== Plasma membrane versus crude membrane fractions of human HBMEC/ciβ brain endothelial cells [1-215 of 431] ==

HBMEC/ciβ is a conditionally immortalized human brain microvascular endothelial line used as a blood-brain barrier model. An enriched plasma membrane fraction was compared with total crude membranes from the same cells to distinguish cell-surface proteins from those of internal membranes.

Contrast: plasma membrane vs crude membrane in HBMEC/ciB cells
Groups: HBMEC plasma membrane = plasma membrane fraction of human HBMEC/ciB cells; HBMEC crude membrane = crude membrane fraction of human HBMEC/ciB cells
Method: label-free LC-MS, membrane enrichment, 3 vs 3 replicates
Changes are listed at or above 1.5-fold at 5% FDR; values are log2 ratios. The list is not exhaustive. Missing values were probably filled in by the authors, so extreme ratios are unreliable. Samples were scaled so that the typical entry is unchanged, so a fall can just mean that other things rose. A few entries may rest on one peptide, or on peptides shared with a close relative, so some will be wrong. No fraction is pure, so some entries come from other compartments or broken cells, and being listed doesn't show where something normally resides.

Of 2348 proteins tested, 245 were higher and 186 lower in “HBMEC plasma membrane” than in “HBMEC crude membrane”.

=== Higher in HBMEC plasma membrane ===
Vacuolar protein sorting-associated protein 4A (VPS4A); +3.4, 3/3 agree
Broad substrate specificity ATP-binding cassette transporter ABCG2 (ABCG2); +2.2, 3/3 agree
Exocyst complex component 6B (EXOC6B); +1.4, 3/3 agree
Cyclin-Y (CCNY); +1.3, 3/3 agree
Proteasome subunit beta type-7 (PSMB7); +1.3, 3/3 agree
Large neutral amino acids transporter small subunit 1 (SLC7A5); +1.2, 3/3 agree
Golgin subfamily A member 7 (GOLGA7); +1.2, 3/3 agree
ATP-binding cassette sub-family C member 4 (ABCC4); +1.2, 3/3 agree
Deoxyribonuclease-1-like 1 (DNASE1L1); +1.2, 3/3 agree
Lymphocyte function-associated antigen 3 (CD58); +1.1, 3/3 agree
Myeloid-associated differentiation marker (MYADM); +1.1, 3/3 agree
Protein EFR3 homolog A (EFR3A); +1.1, 3/3 agree
Spectrin alpha chain, non-erythrocytic 1 (SPTAN1); +1.1, 3/3 agree
Annexin A6 (ANXA6); +1.1, 3/3 agree
Basigin (BSG); +1.1, 3/3 agree
Guanine nucleotide-binding protein subunit alpha-13 (GNA13); +1.1, 3/3 agree
Tumor-associated calcium signal transducer 2 (TACSTD2); +1.1, 3/3 agree
Multidrug resistance-associated protein 1 (ABCC1); +1.1, 3/3 agree
Sulfate transporter (SLC26A2); +1.1, 3/3 agree
Sodium/potassium-transporting ATPase subunit beta-1 (ATP1B1); +1.0, 3/3 agree
Chloride intracellular channel protein 2 (CLIC2); +1.0, 3/3 agree
Syntaxin-binding protein 3 (STXBP3); +1.0, 3/3 agree
Copine-8 (CPNE8); +1.0, 3/3 agree
Protein kinase C alpha type (PRKCA); +1.0, 3/3 agree
Guanine nucleotide-binding protein G(s) subunit alpha isoforms XLas (GNAS); +1.0, 3/3 agree
Unconventional myosin-Id (MYO1D); +1.0, 3/3 agree
Choline transporter-like protein 1 (SLC44A1); +1.0, 3/3 agree
Guanine nucleotide-binding protein G(I)/G(S)/G(O) subunit gamma-2 (GNG2); +1.0, 3/3 agree
Guanine nucleotide-binding protein G(i) subunit alpha-1 (GNAI1); +1.0, 3/3 agree
Monocarboxylate transporter 4 (SLC16A3); +1.0, 3/3 agree
Unconventional myosin-Ib (MYO1B); +1.0, 3/3 agree
Rho-related GTP-binding protein RhoB (RHOB); +1.0, 3/3 agree
Protein lin-7 homolog C (LIN7C); +1.0, 3/3 agree
High affinity copper uptake protein 1 (SLC31A1); +1.0, 3/3 agree
Proteolipid protein 2 (PLP2); +1.0, 3/3 agree
Golgi-associated plant pathogenesis-related protein 1 (GLIPR2); +1.0, 3/3 agree
Protein 4.1 (EPB41); +1.0, 3/3 agree
Catenin delta-1 (CTNND1); +1.0, 3/3 agree
Disks large homolog 1 (DLG1); +1.0, 3/3 agree
Myelin protein zero-like protein 1 (MPZL1); +1.0, 3/3 agree
Bcl-2-like protein 12 (BCL2L12); +1.0, 3/3 agree
Erbin (ERBIN); +1.0, 3/3 agree
Piezo-type mechanosensitive ion channel component 1 (PIEZO1); +1.0, 3/3 agree
Junctional adhesion molecule A (F11R); +1.0, 3/3 agree
Complement component C1q receptor (CD93); +1.0, 3/3 agree
Sodium/potassium-transporting ATPase subunit alpha-1 (ATP1A1); +1.0, 3/3 agree
Insulin-like growth factor 1 receptor (IGF1R); +1.0, 3/3 agree
Epithelial membrane protein 3 (EMP3); +1.0, 3/3 agree
Protein S100-A10 (S100A10); +1.0, 3/3 agree
Protein scribble homolog (SCRIB); +1.0, 3/3 agree
Catenin beta-1 (CTNNB1); +1.0, 3/3 agree
Spectrin beta chain, non-erythrocytic 1 (SPTBN1); +1.0, 3/3 agree
Unconventional myosin-Ic (MYO1C); +0.9, 3/3 agree
Sodium/potassium-transporting ATPase subunit beta-3 (ATP1B3); +0.9, 3/3 agree
CD151 antigen (CD151); +0.9, 3/3 agree
Band 4.1-like protein 3 (EPB41L3); +0.9, 3/3 agree
Pannexin-1 (PANX1); +0.9, 3/3 agree
Glioma pathogenesis-related protein 1 (GLIPR1); +0.9, 3/3 agree
Junctional adhesion molecule C (JAM3); +0.9, 3/3 agree
Junction plakoglobin (JUP); +0.9, 3/3 agree
Ephrin type-B receptor 2 (EPHB2); +0.9, 3/3 agree
Programmed cell death 1 ligand 1 (CD274); +0.9, 3/3 agree
Guanine nucleotide-binding protein subunit alpha-11 (GNA11); +0.9, 3/3 agree
Endothelial cell-selective adhesion molecule (ESAM); +0.9, 3/3 agree
Phospholipid phosphatase 1 (PLPP1); +0.9, 3/3 agree
Dysferlin (DYSF); +0.9, 3/3 agree
Protein XRP2 (RP2); +0.9, 3/3 agree
Sodium/hydrogen exchanger 1 (SLC9A1); +0.9, 3/3 agree
Intercellular adhesion molecule 1 (ICAM1); +0.9, 3/3 agree
Bone marrow stromal antigen 2 (BST2); +0.9, 3/3 agree
CD166 antigen (ALCAM); +0.9, 3/3 agree
DCN1-like protein 3 (DCUN1D3); +0.9, 3/3 agree
Poliovirus receptor (PVR); +0.9, 3/3 agree
5'-nucleotidase (NT5E); +0.9, 3/3 agree
CD59 glycoprotein (CD59); +0.9, 3/3 agree
Platelet endothelial cell adhesion molecule (PECAM1); +0.9, 3/3 agree
Myc target protein 1 (MYCT1); +0.9, 3/3 agree
Band 4.1-like protein 2 (EPB41L2); +0.9, 3/3 agree
Catenin alpha-1 (CTNNA1); +0.9, 3/3 agree
Anoctamin-6 (ANO6); +0.9, 3/3 agree
Guanine nucleotide-binding protein G(q) subunit alpha (GNAQ); +0.9, 3/3 agree
Solute carrier family 23 member 2 (SLC23A2); +0.9, 3/3 agree
Volume-regulated anion channel subunit LRRC8A (LRRC8A); +0.9, 3/3 agree
Guanine nucleotide-binding protein G(I)/G(S)/G(T) subunit beta-1 (GNB1); +0.9, 3/3 agree
Endothelial cell-specific chemotaxis regulator (ECSCR); +0.9, 3/3 agree
Neprilysin (MME); +0.9, 3/3 agree
Receptor-type tyrosine-protein phosphatase alpha (PTPRA); +0.9, 3/3 agree
Monocarboxylate transporter 1 (SLC16A1); +0.9, 3/3 agree
Guanine nucleotide-binding protein G(I)/G(S)/G(O) subunit gamma-5 (GNG5); +0.9, 3/3 agree
Calpain-5 (CAPN5); +0.9, 3/3 agree
Guanine nucleotide-binding protein G(i) subunit alpha-3 (GNAI3); +0.9, 3/3 agree
Beta-2-syntrophin (SNTB2); +0.9, 3/3 agree
Plasma membrane calcium-transporting ATPase 4 (ATP2B4); +0.9, 3/3 agree
Tyrosine-protein kinase JAK1 (JAK1); +0.9, 3/3 agree
Guanine nucleotide-binding protein G(I)/G(S)/G(O) subunit gamma-12 (GNG12); +0.9, 3/3 agree
HLA class I histocompatibility antigen, A alpha chain (HLA-A); +0.9, 3/3 agree
Na(+)/H(+) exchange regulatory cofactor NHE-RF2 (NHERF2); +0.9, 3/3 agree
Amino acid transporter heavy chain SLC3A2 (SLC3A2); +0.9, 3/3 agree
Integrin alpha-2 (ITGA2); +0.9, 3/3 agree
Cysteine-rich and transmembrane domain-containing protein 1 (CYSTM1); +0.9, 3/3 agree
Equilibrative nucleoside transporter 1 (SLC29A1); +0.9, 3/3 agree
Nectin-2 (NECTIN2); +0.8, 3/3 agree
Ephrin type-A receptor 2 (EPHA2); +0.8, 3/3 agree
Ras-related protein Ral-A (RALA); +0.8, 3/3 agree
Tetraspanin-6 (TSPAN6); +0.8, 3/3 agree
Ras-related protein Rab-35 (RAB35); +0.8, 3/3 agree
Anthrax toxin receptor 2 (ANTXR2); +0.8, 3/3 agree
Utrophin (UTRN); +0.8, 3/3 agree

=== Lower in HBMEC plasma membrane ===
AP-2 complex subunit sigma (AP2S1); -3.0, 3/3 agree
Sorting nexin-8 (SNX8); -2.6, 3/3 agree
Probable ATP-dependent RNA helicase DDX17 (DDX17); -2.5, 3/3 agree
Delta(14)-sterol reductase LBR (LBR); -2.2, 3/3 agree
Endoplasmic reticulum-Golgi intermediate compartment protein 2 (ERGIC2); -1.8, 3/3 agree
Golgin subfamily A member 2 (GOLGA2); -1.7, 3/3 agree
Interferon-induced 35 kDa protein (IFI35); -1.7, 3/3 agree
Lamina-associated polypeptide 2, isoform alpha (TMPO); -1.7, 3/3 agree
DNA replication licensing factor MCM6 (MCM6); -1.6, 3/3 agree
Perilipin-2 (PLIN2); -1.6, 3/3 agree
Nucleoside diphosphate kinase 3 (NME3); -1.6, 3/3 agree
Protein PRRC1 (PRRC1); -1.5, 3/3 agree
N-sulphoglucosamine sulphohydrolase (SGSH); -1.5, 3/3 agree
Selenoprotein N (SELENON); -1.5, 3/3 agree
Splicing factor U2AF 65 kDa subunit (U2AF2); -1.5, 3/3 agree
Chloride channel CLIC-like protein 1 (CLCC1); -1.4, 3/3 agree
Protein sel-1 homolog 1 (SEL1L); -1.4, 3/3 agree
Sodium-coupled neutral amino acid transporter 5 (SLC38A5); -1.4, 3/3 agree
Transmembrane anterior posterior transformation protein 1 homolog (TAPT1); -1.4, 3/3 agree
Peroxisomal bifunctional enzyme (EHHADH); -1.4, 3/3 agree
CDK5 regulatory subunit-associated protein 3 (CDK5RAP3); -1.4, 3/3 agree
Galectin-1 (LGALS1); -1.3, 3/3 agree
Paraspeckle component 1 (PSPC1); -1.3, 3/3 agree
Ubiquitin/ISG15-conjugating enzyme E2 L6 (UBE2L6); -1.3, 3/3 agree
Enhancer of rudimentary homolog (ERH); -1.2, 3/3 agree
Kinectin (KTN1); -1.2, 3/3 agree
Emerin (EMD); -1.1, 3/3 agree
Large subunit GTPase 1 homolog (LSG1); -1.1, 3/3 agree
Histone H2A type 1-A (H2AC1); -1.1, 3/3 agree
Histone H4 (H4C1); -1.1, 3/3 agree
E3 UFM1-protein ligase 1 (UFL1); -1.1, 3/3 agree
Signal peptidase complex subunit 2 (SPCS2); -1.1, 3/3 agree
Barrier-to-autointegration factor (BANF1); -1.1, 3/3 agree
Histone H3.3 (H3-3A); -1.0, 3/3 agree
BET1 homolog (BET1); -1.0, 3/3 agree
ER membrane protein complex subunit 2 (EMC2); -1.0, 3/3 agree
Transmembrane protein 214 (TMEM214); -1.0, 3/3 agree
Vacuolar ATPase assembly integral membrane protein VMA21 (VMA21); -1.0, 3/3 agree
Thioredoxin-related transmembrane protein 2 (TMX2); -1.0, 3/3 agree
Fibronectin type III domain-containing protein 3B (FNDC3B); -1.0, 3/3 agree
Small COPII coat GTPase SAR1A (SAR1A); -1.0, 3/3 agree
Protein transport protein Sec61 subunit beta (SEC61B); -1.0, 3/3 agree
Serine/arginine-rich splicing factor 3 (SRSF3); -1.0, 3/3 agree
Fibronectin type-III domain-containing protein 3A (FNDC3A); -1.0, 3/3 agree
Translocon-associated protein subunit alpha (SSR1); -1.0, 3/3 agree
Peroxidasin homolog (PXDN); -1.0, 3/3 agree
BOS complex subunit NCLN (NCLN); -1.0, 3/3 agree
Cartilage-associated protein (CRTAP); -0.9, 3/3 agree
Mannosyl-oligosaccharide glucosidase (MOGS); -0.9, 3/3 agree
Poly [ADP-ribose] polymerase 1 (PARP1); -0.9, 3/3 agree
Lysophosphatidylserine lipase ABHD12 (ABHD12); -0.9, 3/3 agree
Protein transport protein Sec61 subunit gamma (SEC61G); -0.9, 3/3 agree
NBAS subunit of NRZ tethering complex (NBAS); -0.9, 3/3 agree
Leucine-rich repeat-containing protein 59 (LRRC59); -0.9, 3/3 agree
Procollagen-lysine,2-oxoglutarate 5-dioxygenase 1 (PLOD1); -0.9, 3/3 agree
Procollagen galactosyltransferase 1 (COLGALT1); -0.9, 3/3 agree
Lanosterol 14-alpha demethylase (CYP51A1); -0.9, 3/3 agree
Translocon-associated protein subunit delta (SSR4); -0.9, 3/3 agree
Aspartyl/asparaginyl beta-hydroxylase (ASPH); -0.9, 3/3 agree
Cytoskeleton-associated protein 4 (CKAP4); -0.9, 3/3 agree
Translocon-associated protein subunit gamma (SSR3); -0.9, 3/3 agree
Oligosaccharyltransferase complex subunit OSTC (OSTC); -0.9, 3/3 agree
Multifunctional procollagen lysine hydroxylase and glycosyltransferase LH3 (PLOD3); -0.9, 3/3 agree
ER membrane protein complex subunit 8 (EMC8); -0.9, 3/3 agree
DDRGK domain-containing protein 1 (DDRGK1); -0.9, 3/3 agree
Vesicle-associated membrane protein-associated protein B/C (VAPB); -0.9, 3/3 agree
RNA-binding motif protein, X chromosome (RBMX); -0.9, 3/3 agree
Glycogen phosphorylase, brain form (PYGB); -0.9, 3/3 agree
Dol-P-Man:Man(5)GlcNAc(2)-PP-Dol alpha-1,3-mannosyltransferase (ALG3); -0.8, 3/3 agree
Protein O-mannosyl-transferase TMTC3 (TMTC3); -0.8, 3/3 agree
Dolichyl-diphosphooligosaccharide--protein glycosyltransferase 48 kDa subunit (DDOST); -0.8, 3/3 agree
BOS complex subunit NOMO3 (NOMO3); -0.8, 3/3 agree
Transmembrane emp24 domain-containing protein 1 (TMED1); -0.8, 3/3 agree
NPC intracellular cholesterol transporter 2 (NPC2); -0.8, 3/3 agree
Protein C-mannosyl-transferase DPY19L1 (DPY19L1); -0.8, 3/3 agree
Serum paraoxonase/arylesterase 2 (PON2); -0.8, 3/3 agree
Reticulocalbin-2 (RCN2); -0.8, 3/3 agree
NADPH--cytochrome P450 reductase (POR); -0.8, 3/3 agree
Acetyl-coenzyme A transporter 1 (SLC33A1); -0.8, 3/3 agree
Heterogeneous nuclear ribonucleoprotein F (HNRNPF); -0.8, 3/3 agree
Protein LYRIC (MTDH); -0.8, 3/3 agree
Solute carrier family 41 member 3 (SLC41A3); -0.8, 3/3 agree
ADP-dependent glucokinase (ADPGK); -0.8, 3/3 agree
Golgin subfamily B member 1 (GOLGB1); -0.8, 3/3 agree
Torsin-4A (TOR4A); -0.8, 3/3 agree
Dolichyl-diphosphooligosaccharide--protein glycosyltransferase subunit 2 (RPN2); -0.8, 3/3 agree
Dolichyl-diphosphooligosaccharide--protein glycosyltransferase subunit 1 (RPN1); -0.8, 3/3 agree
Inhibitor of nuclear factor kappa-B kinase-interacting protein (IKBIP); -0.8, 3/3 agree
Peroxisomal membrane protein PEX14 (PEX14); -0.8, 3/3 agree
Testis-expressed protein 264 (TEX264); -0.8, 3/3 agree
Serine/arginine-rich splicing factor 1 (SRSF1); -0.8, 3/3 agree
DnaJ homolog subfamily C member 10 (DNAJC10); -0.8, 3/3 agree
Transducin beta-like protein 2 (TBL2); -0.8, 3/3 agree
Cathepsin B (CTSB); -0.8, 3/3 agree
Peptidyl-prolyl cis-trans isomerase FKBP9 (FKBP9); -0.8, 3/3 agree
Translocation protein SEC63 homolog (SEC63); -0.8, 3/3 agree
RNA-binding protein FXR1 (FXR1); -0.8, 3/3 agree
Lysophosphatidylcholine acyltransferase 1 (LPCAT1); -0.7, 3/3 agree
PAT complex subunit CCDC47 (CCDC47); -0.7, 3/3 agree
GPI-anchor transamidase component PIGS (PIGS); -0.7, 3/3 agree
Malectin (MLEC); -0.7, 3/3 agree
Endoplasmic reticulum membrane protein complex subunit 7 (EMC7); -0.7, 3/3 agree
von Willebrand factor (VWF); -0.7, 3/3 agree
Nucleolin (NCL); -0.7, 3/3 agree
ADP-ribosylation factor 4 (ARF4); -0.7, 3/3 agree
Transient receptor potential cation channel subfamily V member 2 (TRPV2); -0.7, 3/3 agree
N-myc-interactor (NMI); -0.7, 3/3 agree

Efflux and uptake transporters at the blood-brain barrier (ABCG2, ABCC1, ABCC4, SLC7A5) rise in the plasma membrane fraction, along with basigin, ATP1B1 and heterotrimeric G protein subunits. Nuclear envelope and ER proteins (LBR, TMPO, emerin, SEL1L) fall.